## rpoC DNA-directed RNA polymerase subunit beta' in Clostridioides difficile

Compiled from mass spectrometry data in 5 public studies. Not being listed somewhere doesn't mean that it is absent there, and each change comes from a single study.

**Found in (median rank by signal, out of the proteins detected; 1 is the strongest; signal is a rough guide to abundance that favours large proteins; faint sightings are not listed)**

* spores | rank 12 of 1100 (1 study)
* cultured cells (Clostridioides difficile with Agathobacter rectalis) | rank 95 of 1700 (1 study)
* cultured cells | rank 190 of 1600 (3 studies, 160 to 220)

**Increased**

* Clostridioides difficile 630 grown anaerobically in mGAM medium | co-culture with Agathobacter rectalis vs mono-culture | 2x (n=4)
* spores of Clostridioides difficile 630 vs vegetative cells of Clostridioides difficile 630 grown in culture | spores vs vegetative cells | 1.9x (n=3)